Title: T09A5.5 (Uncharacterized protein T09A5.5) in Caenorhabditis elegans [P45965]

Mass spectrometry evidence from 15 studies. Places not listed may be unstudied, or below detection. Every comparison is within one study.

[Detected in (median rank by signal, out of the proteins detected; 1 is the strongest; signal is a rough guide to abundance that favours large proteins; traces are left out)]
* L4 larva; #1400 of 6000 (1 study)
* whole organism; #2200 of 5100 (3 studies, 1300 to 3100)
* whole body; #2300 of 5100 (5 studies, 1900 to 3100)
* gonad; #1600 of 2500 (1 study)
* young adult; #2800 of 5200 (2 studies, 2800 to 2900)
* whole animal; #3200 of 5000 (3 studies, 2700 to 3600)

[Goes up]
* adult day 12 vs adult day 2, both control RNAi — whole adult Caenorhabditis elegans worms fed E. coli HT115 — 5.7× (n=5)

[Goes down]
* day 6 vs day 0, wild type — insoluble protein aggregates from Caenorhabditis elegans — 1.7× (n=3)

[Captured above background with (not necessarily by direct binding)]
* UV-crosslinked vs non-crosslinked oligo(dT) capture, wild type — oligo(dT) pull-downs from young adult wild-type Caenorhabditis elegans worms — quantified only in WT crosslinked (n=2)

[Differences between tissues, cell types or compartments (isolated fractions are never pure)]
* gonad vs intestine, single-worm tissue — Caenorhabditis elegans — 3.6× higher (n=6)